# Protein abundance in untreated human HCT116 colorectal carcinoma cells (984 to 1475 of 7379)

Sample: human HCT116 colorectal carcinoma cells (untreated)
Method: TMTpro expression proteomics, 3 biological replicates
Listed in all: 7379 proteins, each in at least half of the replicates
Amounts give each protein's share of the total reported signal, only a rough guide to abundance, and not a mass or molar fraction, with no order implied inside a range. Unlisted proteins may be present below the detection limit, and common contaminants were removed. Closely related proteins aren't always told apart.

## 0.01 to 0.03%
ABCC1 (Multidrug resistance-associated protein 1)
ABCD3 (ATP-binding cassette sub-family D member 3)
ABCF1 (ATP-binding cassette sub-family F member 1)
ACAD9 (Complex I assembly factor ACAD9, mitochondrial)
ACAT2 (Acetyl-CoA acetyltransferase, cytosolic)
ACOX1 (Peroxisomal acyl-coenzyme A oxidase 1)
ACSL3 (Fatty acid CoA ligase Acsl3)
ACSL5 (Long-chain-fatty-acid--CoA ligase 5)
ACTN3 (Alpha-actinin-3)
ACYP1 (Acylphosphatase-1)
ADAM10 (Disintegrin and metalloproteinase domain-containing protein 10)
ADAR (Double-stranded RNA-specific adenosine deaminase)
ADGRE5 (Adhesion G protein-coupled receptor E5)
AK1 (Adenylate kinase isoenzyme 1)
AKR7A2 (Aflatoxin B1 aldehyde reductase member 2)
ALDH16A1 (Aldehyde dehydrogenase family 16 member A1)
AMPD2 (AMP deaminase 2)
ANXA4 (Annexin A4)
ANXA7 (Annexin A7)
AP2A1 (AP-2 complex subunit alpha-1)
AP3B1 (AP-3 complex subunit beta-1)
AP3D1 (AP-3 complex subunit delta-1)
APEX1 (DNA repair nuclease/redox regulator APEX1)
APIP (Methylthioribulose-1-phosphate dehydratase)
ARF5 (ADP-ribosylation factor 5)
ARIH1 (E3 ubiquitin-protein ligase ARIH1)
ARL8A (ADP-ribosylation factor-like protein 8A)
ARPC3 (Actin-related protein 2/3 complex subunit 3)
ARPC5 (Actin-related protein 2/3 complex subunit 5)
ASL (Argininosuccinate lyase)
ATAD3A (ATPase family AAA domain-containing protein 3A)
ATG16L1 (Autophagy-related protein 16-1)
ATP5F1D (ATP synthase F(1) complex subunit delta, mitochondrial)
ATP6V1B2 (V-type proton ATPase subunit B, brain isoform)
ATP6V1E1 (V-type proton ATPase subunit E 1)
BAG3 (BAG family molecular chaperone regulator 3)
BAIAP2L1 (BAR/IMD domain-containing adapter protein 2-like 1)
BCAT2 (Branched-chain-amino-acid aminotransferase, mitochondrial)
BOLA2 (BolA-like protein 2)
BPNT2 (Golgi-resident adenosine 3',5'-bisphosphate 3'-phosphatase)
BZW2 (eIF5-mimic protein 1)
C11orf98 (Uncharacterized protein C11orf98)
C9orf78 (Splicing factor C9orf78)
CAPZA2 (F-actin-capping protein subunit alpha-2)
CARHSP1 (Calcium-regulated heat-stable protein 1)
CAV2 (Caveolin-2)
CCDC124 (Coiled-coil domain-containing protein 124)
CCDC150 (Coiled-coil domain-containing protein 150)
CCDC51 (Mitochondrial potassium channel)
CCNB1 (G2/mitotic-specific cyclin-B1)
CD47 (Leukocyte surface antigen CD47)
CDH1 (Cadherin-1)
CDK1 (Cyclin-dependent kinase 1)
CIAPIN1 (Anamorsin)
CLNS1A (Methylosome subunit pICln)
CLTB (Clathrin light chain B)
CLUH (Clustered mitochondria protein homolog)
CMPK1 (UMP-CMP kinase)
COA7 (Cytochrome c oxidase assembly factor 7)
COMT (Catechol O-methyltransferase)
COPS3 (COP9 signalosome complex subunit 3)
COPS5 (COP9 signalosome complex subunit 5)
COPZ1 (Coatomer subunit zeta-1)
COX20 (Cytochrome c oxidase assembly protein COX20, mitochondrial)
COX6C (Cytochrome c oxidase subunit 6C)
CPD (Carboxypeptidase D)
CPNE1 (Copine-1)
CRIP1 (Cysteine-rich protein 1)
CRYZ (Quinone oxidoreductase)
CSTF2 (Cleavage stimulation factor subunit 2)
CSTF3 (Cleavage stimulation factor subunit 3)
CTNND1 (Catenin delta-1)
CTSA (Lysosomal protective protein)
CTSC (Dipeptidyl peptidase 1)
CUL2 (Cullin-2)
CUL5 (Cullin-5)
DAG1 (Dystroglycan 1)
DBN1 (Drebrin)
DCUN1D1 (DCN1-like protein 1)
DDT (D-dopachrome decarboxylase)
DDX1 (ATP-dependent RNA helicase DDX1)
DDX17 (Probable ATP-dependent RNA helicase DDX17)
DDX18 (ATP-dependent RNA helicase DDX18)
DDX19A (ATP-dependent RNA helicase DDX19A)
DDX3X (ATP-dependent RNA helicase DDX3X)
DDX46 (Probable ATP-dependent RNA helicase DDX46)
DENR (Density-regulated protein)
DHPS (Deoxyhypusine synthase)
DHRS7 (Dehydrogenase/reductase SDR family member 7)
DIAPH1 (Protein diaphanous homolog 1)
DKC1 (H/ACA ribonucleoprotein complex subunit DKC1)
DNAJB1 (DnaJ homolog subfamily B member 1)
DNAJC11 (DnaJ homolog subfamily C member 11)
DNAJC3 (DnaJ homolog subfamily C member 3)
DNAJC7 (DnaJ homolog subfamily C member 7)
DPYSL3 (Dihydropyrimidinase-related protein 3)
DRG1 (Developmentally-regulated GTP-binding protein 1)
DST (Dystonin)
DUT (Deoxyuridine 5'-triphosphate nucleotidohydrolase, mitochondrial)
DYNC1I2 (Cytoplasmic dynein 1 intermediate chain 2)
DYNLL1 (Dynein light chain 1, cytoplasmic)
ECE1 (Endothelin-converting enzyme 1)
ECI1 (Enoyl-CoA delta isomerase 1, mitochondrial)
EHD1 (EH domain-containing protein 1)
EIF2A (Eukaryotic translation initiation factor 2A)
EIF2B1 (Translation initiation factor eIF2B subunit alpha)
EIF3E (Eukaryotic translation initiation factor 3 subunit E)
EIF3F (Eukaryotic translation initiation factor 3 subunit F)
EIF3J (Eukaryotic translation initiation factor 3 subunit J)
EIF4A2 (Eukaryotic initiation factor 4A-II)
EIF6 (Eukaryotic translation initiation factor 6)
ELOC (Elongin-C)
EML2 (Echinoderm microtubule-associated protein-like 2)
ENAH (Protein enabled homolog)
ENO2 (Gamma-enolase)
EPHX1 (Epoxide hydrolase 1)
ERH (Enhancer of rudimentary homolog)
ETHE1 (Persulfide dioxygenase ETHE1, mitochondrial)
EXOSC2 (Exosome complex component RRP4)
EXOSC8 (Exosome complex component RRP43)
EXOSC9 (Exosome complex component RRP45)
FAF1 (FAS-associated factor 1)
FAHD1 (Oxaloacetate tautomerase FAHD1, mitochondrial)
FAM120A (Constitutive coactivator of PPAR-gamma-like protein 1)
FAM162A (Protein FAM162A)
FECH (Ferrochelatase, mitochondrial)
FN3KRP (Ketosamine-3-kinase)
FTO (Alpha-ketoglutarate-dependent dioxygenase FTO)
FUBP3 (Far upstream element-binding protein 3)
GAA (Lysosomal alpha-glucosidase)
GCLC (Glutamate--cysteine ligase catalytic subunit)
GCSH (Glycine cleavage system H protein, mitochondrial)
GDI1 (Rab GDP dissociation inhibitor alpha)
GEMIN5 (Gem-associated protein 5)
GGH (Gamma-glutamyl hydrolase)
GLRX3 (Glutaredoxin-3)
GLRX5 (Glutaredoxin-related protein 5, mitochondrial)
GLUL (Glutamine synthetase)
GNAI1 (Guanine nucleotide-binding protein G(i) subunit alpha-1)
GNAS (Guanine nucleotide-binding protein G(s) subunit alpha isoforms short)
GNG5 (Guanine nucleotide-binding protein G(I)/G(S)/G(O) subunit gamma-5)
GPHN (Gephyrin)
GTSF1 (Gametocyte-specific factor 1)
GYG1 (Glycogenin-1)
H1-2 (Histone H1.2)
H2BC5 (Histone H2B type 1-D)
HADHB (Trifunctional enzyme subunit beta, mitochondrial)
HAGH (Hydroxyacylglutathione hydrolase, mitochondrial)
HAT1 (Histone acetyltransferase type B catalytic subunit)
HBS1L (HBS1-like protein)
HDLBP (Vigilin)
HEBP1 (Heme-binding protein 1)
HECTD1 (E3 ubiquitin-protein ligase HECTD1)
HIBCH (3-hydroxyisobutyryl-CoA hydrolase, mitochondrial)
HLA-A (HLA class I histocompatibility antigen, A alpha chain)
HMGB3 (High mobility group protein B3)
HMGCL (Hydroxymethylglutaryl-CoA lyase, mitochondrial)
HMOX1 (Heme oxygenase 1)
HNRNPA3 (Heterogeneous nuclear ribonucleoprotein A3)
HNRNPAB (Heterogeneous nuclear ribonucleoprotein A/B)
HNRNPF (Heterogeneous nuclear ribonucleoprotein F)
HNRNPH1 (Heterogeneous nuclear ribonucleoprotein H)
HNRNPUL1 (Heterogeneous nuclear ribonucleoprotein U-like protein 1)
HNRNPUL2 (Heterogeneous nuclear ribonucleoprotein U-like protein 2)
HPCAL1 (Hippocalcin-like protein 1)
HRAS (GTPase HRas)
HTATSF1 (17S U2 SnRNP complex component HTATSF1)
HUWE1 (E3 ubiquitin-protein ligase HUWE1)
IARS1 (Isoleucine--tRNA ligase, cytoplasmic)
IDH3B (Isocitrate dehydrogenase [NAD] subunit beta, mitochondrial)
IDH3G (Isocitrate dehydrogenase [NAD] subunit gamma, mitochondrial)
IDI1 (Isopentenyl-diphosphate Delta-isomerase 1)
ILKAP (Integrin-linked kinase-associated serine/threonine phosphatase 2C)
ILVBL (2-hydroxyacyl-CoA lyase 2)
IPO7 (Importin-7)
ITGAV (Integrin alpha-V)
ITPA (Inosine triphosphate pyrophosphatase)
ITPRID2 (Protein ITPRID2)
IVD (Isovaleryl-CoA dehydrogenase, mitochondrial)
KYAT3 (Kynurenine--oxoglutarate transaminase 3)
LACTB2 (Endoribonuclease LACTB2)
LAD1 (Ladinin-1)
LIMS1 (LIM and senescent cell antigen-like-containing domain protein 1)
LMAN1 (Protein ERGIC-53)
LMAN2 (Vesicular integral-membrane protein VIP36)
LRRC47 (Leucine-rich repeat-containing protein 47)
LSM3 (U6 snRNA-associated Sm-like protein LSm3)
LSM5 (U6 snRNA-associated Sm-like protein LSm5)
LSR (Lipolysis-stimulated lipoprotein receptor)
LUC7L2 (Putative RNA-binding protein Luc7-like 2)
LYN (Tyrosine-protein kinase Lyn)
MACF1 (Microtubule-actin cross-linking factor 1, isoforms 1/2/3/4/5)
MAPK1 (Mitogen-activated protein kinase 1)
MAPT (Microtubule-associated protein tau)
MARS1 (Methionine--tRNA ligase, cytoplasmic)
MBNL1 (Muscleblind-like protein 1)
MEMO1 (Protein MEMO1)
MIA3 (Transport and Golgi organization protein 1 homolog)
MOB4 (MOB-like protein phocein)
MORC4 (MORC family CW-type zinc finger protein 4)
MRPL12 (Large ribosomal subunit protein bL12m)
MT-CO2 (Cytochrome c oxidase subunit 2)
MTA1 (Metastasis-associated protein MTA1)
MTUS1 (Microtubule-associated tumor suppressor 1)
MYO1C (Unconventional myosin-Ic)
NAA25 (N-alpha-acetyltransferase 25, NatB auxiliary subunit)
NANS (N-acetylneuraminate-9-phosphate synthase)
NCEH1 (Neutral cholesterol ester hydrolase 1)
NCKAP1 (Nck-associated protein 1)
NCLN (BOS complex subunit NCLN)
NDUFA4 (Cytochrome c oxidase subunit NDUFA4)
NDUFA8 (NADH dehydrogenase [ubiquinone] 1 alpha subcomplex subunit 8)
NDUFB10 (NADH dehydrogenase [ubiquinone] 1 beta subcomplex subunit 10)
NDUFB3 (NADH dehydrogenase [ubiquinone] 1 beta subcomplex subunit 3)
NDUFS1 (NADH-ubiquinone oxidoreductase 75 kDa subunit, mitochondrial)
NDUFS2 (NADH dehydrogenase [ubiquinone] iron-sulfur protein 2, mitochondrial)
NDUFV1 (NADH dehydrogenase [ubiquinone] flavoprotein 1, mitochondrial)
NIF3L1 (NIF3-like protein 1)
NIT2 (Omega-amidase NIT2)
NLN (Neurolysin, mitochondrial)
NMD3 (60S ribosomal export protein NMD3)
NONO (Non-POU domain-containing octamer-binding protein)
NQO2 (Ribosyldihydronicotinamide dehydrogenase [quinone])
NRDC (Nardilysin)
NSDHL (Sterol-4-alpha-carboxylate 3-dehydrogenase, decarboxylating)
NSF (Vesicle-fusing ATPase)
NUMA1 (Nuclear mitotic apparatus protein 1)
NUP205 (Nuclear pore complex protein Nup205)
NUP37 (Nucleoporin Nup37)
NUP58 (Nucleoporin p58/p45)
NUP98 (Nuclear pore complex protein Nup98-Nup96)
OGA (Protein O-GlcNAcase)
OGDH (2-oxoglutarate dehydrogenase complex component E1)
OGFOD1 (Prolyl 3-hydroxylase OGFOD1)
OSBP (Oxysterol-binding protein 1)
OTUB1 (Ubiquitin thioesterase OTUB1)
OXCT1 (Succinyl-CoA:3-ketoacid coenzyme A transferase 1, mitochondrial)
PABPC4 (Polyadenylate-binding protein 4)
PAFAH1B3 (Platelet-activating factor acetylhydrolase IB subunit alpha1)
PALLD (Palladin)
PALM2AKAP2 (PALM2-AKAP2 fusion protein)
PARP1 (Poly [ADP-ribose] polymerase 1)
PBDC1 (Protein PBDC1)
PCYOX1 (Prenylcysteine oxidase 1)
PCYT2 (Ethanolamine-phosphate cytidylyltransferase)
PDCD11 (Protein RRP5 homolog)
PDCD6IP (Programmed cell death 6-interacting protein)
PDHA1 (Pyruvate dehydrogenase E1 component subunit alpha, somatic form, mitochondrial)
PDHB (Pyruvate dehydrogenase E1 component subunit beta, mitochondrial)
PEPD (Xaa-Pro dipeptidase)
PFKL (ATP-dependent 6-phosphofructokinase, liver type)
PFN2 (Profilin-2)
PGLS (6-phosphogluconolactonase)
PGM3 (Phosphoacetylglucosamine mutase)
PGRMC2 (Membrane-associated progesterone receptor component 2)
PITHD1 (PITH domain-containing protein 1)
PITRM1 (Presequence protease, mitochondrial)
PLOD1 (Procollagen-lysine,2-oxoglutarate 5-dioxygenase 1)
PLOD3 (Multifunctional procollagen lysine hydroxylase and glycosyltransferase LH3)
PLS1 (Plastin-1)
PLXNB2 (Plexin-B2)
PNN (Pinin)
POLR2B (DNA-directed RNA polymerase II subunit RPB2)
POLR2G (DNA-directed RNA polymerase II subunit RPB7)
PPID (Peptidyl-prolyl cis-trans isomerase D)
PPIE (Peptidyl-prolyl cis-trans isomerase E)
PPIH (Peptidyl-prolyl cis-trans isomerase H)
PPIL1 (Peptidyl-prolyl cis-trans isomerase-like 1)
PPM1G (Protein phosphatase 1G)
PPP1R7 (Protein phosphatase 1 regulatory subunit 7)
PPP6R3 (Serine/threonine-protein phosphatase 6 regulatory subunit 3)
PPT1 (Palmitoyl-protein thioesterase 1)
PREP (Prolyl endopeptidase)
PRPF40B (Pre-mRNA-processing factor 40 homolog B)
PRPSAP1 (Phosphoribosyl pyrophosphate synthase-associated protein 1)
PRPSAP2 (Phosphoribosyl pyrophosphate synthase-associated protein 2)
PSMD5 (26S proteasome non-ATPase regulatory subunit 5)
PSMD9 (26S proteasome non-ATPase regulatory subunit 9)
PSMG1 (Proteasome assembly chaperone 1)
PSPH (Phosphoserine phosphatase)
PTGFRN (Prostaglandin F2 receptor negative regulator)
PTK2 (Focal adhesion kinase 1)
PTPA (Serine/threonine-protein phosphatase 2A activator)
PUF60 (Poly(U)-binding-splicing factor PUF60)
QARS1 (Glutamine--tRNA ligase)
QSOX2 (Sulfhydryl oxidase 2)
RAB2A (Ras-related protein Rab-2A)
RAB35 (Ras-related protein Rab-35)
RAB3D (Ras-related protein Rab-3D)
RAB5C (Ras-related protein Rab-5C)
RAD23A (UV excision repair protein RAD23 homolog A)
RBM3 (RNA-binding protein 3)
RBM8A (RNA-binding protein 8A)
RBMX (RNA-binding motif protein, X chromosome)
RBP1 (Retinol-binding protein 1)
RECQL5 (ATP-dependent DNA helicase Q5)
REXO2 (Oligoribonuclease, mitochondrial)
RHEB (GTP-binding protein Rheb)
RHOC (Rho-related GTP-binding protein RhoC)
RIDA (2-iminobutanoate/2-iminopropanoate deaminase)
RLIG1 (RNA ligase 1)
RMDN1 (Regulator of microtubule dynamics protein 1)
ROCK2 (Rho-associated protein kinase 2)
RPL10 (Large ribosomal subunit protein uL16)
RPL18A (Large ribosomal subunit protein eL20)
RPL22 (Large ribosomal subunit protein eL22)
RPL22L1 (Ribosomal protein eL22-like)
RPL27 (Large ribosomal subunit protein eL27)
RPL28 (Large ribosomal subunit protein eL28)
RPL30 (Large ribosomal subunit protein eL30)
RPL36 (Large ribosomal subunit protein eL36)
RPS15 (Small ribosomal subunit protein uS19)
RPS23 (Small ribosomal subunit protein uS12)
RPS24 (Small ribosomal subunit protein eS24)
RPS25 (Small ribosomal subunit protein eS25)
RPS27 (Small ribosomal subunit protein eS27)
RPS28 (Small ribosomal subunit protein eS28)
RRAS (Ras-related protein R-Ras)
RRAS2 (Ras-related protein R-Ras2)
S100A13 (Protein S100-A13)
SAFB (Scaffold attachment factor B1)
SART3 (Spliceosome associated factor 3, U4/U6 recycling protein)
SDF2L1 (Stromal cell-derived factor 2-like protein 1)
SDF4 (45 kDa calcium-binding protein)
SEC13 (Protein SEC13 homolog)
SEC23IP (SEC23-interacting protein)
SEC61A1 (Protein transport protein Sec61 subunit alpha isoform 1)
SEC61B (Protein transport protein Sec61 subunit beta)
SERPINB5 (Serpin B5)
SF3A1 (Splicing factor 3A subunit 1)
SF3A3 (Splicing factor 3A subunit 3)
SF3B1 (Splicing factor 3B subunit 1)
SFPQ (Splicing factor, proline- and glutamine-rich)
SH3BGRL (Adapter SH3BGRL)
SKIC8 (Superkiller complex protein 8)
SLC29A1 (Equilibrative nucleoside transporter 1)
SLIRP (SRA stem-loop-interacting RNA-binding protein, mitochondrial)
SLK (STE20-like serine/threonine-protein kinase)
SMARCC1 (SWI/SNF complex subunit SMARCC1)
SMNDC1 (Survival of motor neuron-related-splicing factor 30)
SMU1 (WD40 repeat-containing protein SMU1)
SNCG (Gamma-synuclein)
SND1 (Staphylococcal nuclease domain-containing protein 1)
SNRPD1 (Small nuclear ribonucleoprotein Sm D1)
SNW1 (SNW domain-containing protein 1)
SNX2 (Sorting nexin-2)
SPAG9 (C-Jun-amino-terminal kinase-interacting protein 4)
SPINT1 (Kunitz-type protease inhibitor 1)
SPR (Sepiapterin reductase)
SRP9 (Signal recognition particle 9 kDa protein)
SRPRA (Signal recognition particle receptor subunit alpha)
SRSF2 (Serine/arginine-rich splicing factor 2)
SRSF3 (Serine/arginine-rich splicing factor 3)
SRSF7 (Serine/arginine-rich splicing factor 7)
ST14 (Suppressor of tumorigenicity 14 protein)
STK24 (Serine/threonine-protein kinase 24)
STRN3 (Striatin-3)
SUCLG1 (Succinate--CoA ligase [ADP/GDP-forming] subunit alpha, mitochondrial)
SUCLG2 (Succinate--CoA ligase [GDP-forming] subunit beta, mitochondrial)
SUMO1 (Small ubiquitin-related modifier 1)
SUMO2 (Small ubiquitin-related modifier 2)
SUPT5H (Transcription elongation factor SPT5)
SWAP70 (Switch-associated protein 70)
SYAP1 (Synapse-associated protein 1)
SYPL1 (Synaptophysin-like protein 1)
TBCB (Tubulin-folding cofactor B)
TGOLN2 (Trans-Golgi network integral membrane protein 2)
THRAP3 (Thyroid hormone receptor-associated protein 3)
THUMPD3 (tRNA (guanine(6)-N(2))-methyltransferase THUMP3)
TJP1 (Tight junction protein 1)
TKFC (Triokinase/FMN cyclase)
TM9SF2 (Transmembrane 9 superfamily member 2)
TMOD3 (Tropomodulin-3)
TNKS1BP1 (182 kDa tankyrase-1-binding protein)
TNPO1 (Transportin-1)
TOMM20 (Mitochondrial import receptor subunit TOM20 homolog)
TOP1 (DNA topoisomerase 1)
TPD52 (Tumor protein D52)
TRIP10 (Cdc42-interacting protein 4)
TRIP11 (Thyroid receptor-interacting protein 11)
TSPO (Translocator protein)
TUBB4A (Tubulin beta-4A chain)
TXLNA (Alpha-taxilin)
TXNDC17 (Thioredoxin domain-containing protein 17)
UAP1 (UDP-N-acetylhexosamine pyrophosphorylase)
UBA6 (Ubiquitin-like modifier-activating enzyme 6)
UBE2H (Ubiquitin-conjugating enzyme E2 H)
UBE2L3 (Ubiquitin-conjugating enzyme E2 L3)
UBE2O ((E3-independent) E2 ubiquitin-conjugating enzyme)
UBE2S (Ubiquitin-conjugating enzyme E2 S)
UBE2Z (Ubiquitin-conjugating enzyme E2 Z)
UBN2 (Ubinuclein-2)
UBR4 (E3 ubiquitin-protein ligase UBR4)
UFC1 (Ubiquitin-fold modifier-conjugating enzyme 1)
UQCRFS1 (Cytochrome b-c1 complex subunit Rieske, mitochondrial)
UQCRH (Cytochrome b-c1 complex subunit 6, mitochondrial)
USP10 (Ubiquitin carboxyl-terminal hydrolase 10)
USP14 (Ubiquitin carboxyl-terminal hydrolase 14)
USP7 (Ubiquitin carboxyl-terminal hydrolase 7)
VAPB (Vesicle-associated membrane protein-associated protein B/C)
VMP1 (Vacuole membrane protein 1)
VPS26A (Vacuolar protein sorting-associated protein 26A)
VPS4B (Vacuolar protein sorting-associated protein 4B)
WASF2 (Actin-binding protein WASF2)
WDR44 (WD repeat-containing protein 44)
WDR77 (Methylosome protein WDR77)
YKT6 (Synaptobrevin homolog YKT6)
ZMAT2 (Zinc finger matrin-type protein 2)
ZNF106 (Zinc finger protein 106)
ZNF185 (Zinc finger protein 185)
ZNF207 (BUB3-interacting and GLEBS motif-containing protein ZNF207)
ZNF622 (Cytoplasmic 60S subunit biogenesis factor ZNF622)
ZNRD2 (Protein ZNRD2)

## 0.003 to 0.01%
ABCF2 (ATP-binding cassette sub-family F member 2)
ACADSB (Short/branched chain specific acyl-CoA dehydrogenase, mitochondrial)
AIFM2 (Ferroptosis suppressor protein 1)
ALYREF (THO complex subunit 4)
AP1B1 (AP-1 complex subunit beta-1)
ARL3 (ADP-ribosylation factor-like protein 3)
CAPG (Macrophage-capping protein)
CBL (E3 ubiquitin-protein ligase CBL)
CCAR2 (Cell cycle and apoptosis regulator protein 2)
CD151 (CD151 antigen)
CDK12 (Cyclin-dependent kinase 12)
CHP1 (Calcineurin B homologous protein 1)
CKAP5 (Cytoskeleton-associated protein 5)
CPSF6 (Cleavage and polyadenylation specificity factor subunit 6)
CSTF1 (Cleavage stimulation factor subunit 1)
DCTN4 (Dynactin subunit 4)
DHODH (Dihydroorotate dehydrogenase (quinone), mitochondrial)
DYNC1LI1 (Cytoplasmic dynein 1 light intermediate chain 1)
ELP2 (Elongator complex protein 2)
ENDOD1 (Endonuclease domain-containing 1 protein)
EXOSC4 (Exosome complex component RRP41)
G3BP2 (Ras GTPase-activating protein-binding protein 2)
GNPDA2 (Glucosamine-6-phosphate deaminase 2)
GNS (N-acetylglucosamine-6-sulfatase)
GOSR1 (Golgi SNAP receptor complex member 1)
GTF2F2 (General transcription factor IIF subunit 2)
HADH (Hydroxyacyl-coenzyme A dehydrogenase, mitochondrial)
HDGFL2 (Hepatoma-derived growth factor-related protein 2)
HNRNPL (Heterogeneous nuclear ribonucleoprotein L)
HSDL1 (Inactive hydroxysteroid dehydrogenase-like protein 1)
KIAA1143 (Uncharacterized protein KIAA1143)
LARS1 (Leucine--tRNA ligase, cytoplasmic)
LYAR (Cell growth-regulating nucleolar protein)
MAGOH (Protein mago nashi homolog)
MANF (Mesencephalic astrocyte-derived neurotrophic factor)
MAOB (Amine oxidase [flavin-containing] B)
MAP7D3 (MAP7 domain-containing protein 3)
MATR3 (Matrin-3)
MYH14 (Myosin-14)
NCS1 (Neuronal calcium sensor 1)
NDUFS3 (NADH dehydrogenase [ubiquinone] iron-sulfur protein 3, mitochondrial)
NIPSNAP1 (Protein NipSnap homolog 1)
NLE1 (Notchless protein homolog 1)
NOP58 (Nucleolar protein 58)
NUFIP2 (FMR1-interacting protein NUFIP2)
NUP62 (Nuclear pore glycoprotein p62)
OPA1 (Dynamin-like GTPase OPA1, mitochondrial)
PAPOLA (Poly(A) polymerase alpha)
PDE12 (2',5'-phosphodiesterase 12)
PFAS (Phosphoribosylformylglycinamidine synthase)
PIN1 (Peptidyl-prolyl cis-trans isomerase NIMA-interacting 1)
PIR (Pirin)
PLCB3 (1-phosphatidylinositol 4,5-bisphosphate phosphodiesterase beta-3)
PRKAR2A (cAMP-dependent protein kinase type II-alpha regulatory subunit)
PSME3IP1 (PSME3-interacting protein)
PTGR1 (Prostaglandin reductase 1)
RAB21 (Ras-related protein Rab-21)
RBM25 (RNA-binding protein 25)
RECQL (ATP-dependent DNA helicase Q1)
REEP5 (Receptor expression-enhancing protein 5)
RNMT (mRNA cap guanine-N(7) methyltransferase)
SCAMP4 (Secretory carrier-associated membrane protein 4)
SCYL1 (N-terminal kinase-like protein)
SEC11A (Signal peptidase complex catalytic subunit SEC11A)
SMC2 (Structural maintenance of chromosomes protein 2)
SNRNP40 (U5 small nuclear ribonucleoprotein 40 kDa protein)
SRSF6 (Serine/arginine-rich splicing factor 6)
SSR4 (Translocon-associated protein subunit delta)
STT3B (Dolichyl-diphosphooligosaccharide--protein glycosyltransferase subunit STT3B)
TCERG1 (Transcription elongation regulator 1)
TIPRL (TIP41-like protein)
TLN2 (Talin-2)
TMEM87A (Transmembrane protein 87A)
TUBA1C (Tubulin alpha-1C chain)
TUBB6 (Tubulin beta-6 chain)
TXLNG (Gamma-taxilin)
UBE3A (Ubiquitin-protein ligase E3A)
VASP (Vasodilator-stimulated phosphoprotein)
ZPR1 (Zinc finger protein ZPR1)